**Chlorocebus sabaeus Sequestosome 1 (SQSTM1) [A0A0D9R7K5]**

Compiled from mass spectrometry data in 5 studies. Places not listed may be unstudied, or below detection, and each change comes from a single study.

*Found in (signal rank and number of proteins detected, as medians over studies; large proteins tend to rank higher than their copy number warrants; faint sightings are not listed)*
- COS-7 cells: no. 1200 of 7900 (1 study)
- Vero E6 cells (Chlorocebus sabaeus with Severe acute respiratory syndrome coronavirus 2): no. 1000 of 4300 (3 studies, 810 to 2300)

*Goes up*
- Vero E6 African green monkey kidney cells; SARS-CoV-2 infection (24 h) vs mock: 1.3x (n=3)